**Small molecules identified in human saliva by LC-MS/MS (positive mode)**

Human saliva was analysed alongside other human reference materials by nontargeted liquid chromatography–tandem mass spectrometry in positive ion mode. Compound names come from matching fragment spectra against spectral libraries.

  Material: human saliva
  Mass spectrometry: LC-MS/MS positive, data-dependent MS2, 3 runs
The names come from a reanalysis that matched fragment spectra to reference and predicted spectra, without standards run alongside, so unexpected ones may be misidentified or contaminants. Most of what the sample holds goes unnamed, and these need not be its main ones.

  Arginine  seen in 3 of 3 runs
  Citrulline  seen in 3 of 3 runs
  N,N'-Diacetylputrescine  seen in 3 of 3 runs
  Thr-Phe  seen in 3 of 3 runs
  Tyrosine  seen in 3 of 3 runs
  Carnosine  seen in 2 of 3 runs
  Glutamic acid  seen in 2 of 3 runs
  Glutamine  seen in 2 of 3 runs
  Gly-Tyr  seen in 2 of 3 runs
  Glycyl-phenylalanine  seen in 2 of 3 runs
  Met-Phe  seen in 2 of 3 runs
  Pantothenic acid  seen in 2 of 3 runs
  pyroGlu-Pro  seen in 2 of 3 runs
  Thymine  seen in 2 of 3 runs
  Tyrosyl-proline  seen in 2 of 3 runs
  Uracil  seen in 2 of 3 runs

Many of the matches are short peptides such as Thr-Phe, Gly-Tyr, Met-Phe and tyrosyl-proline, which are consistent with the protease activity of oral bacteria and saliva. N,N'-diacetylputrescine, a polyamine derivative, and citrulline are also among the identifications.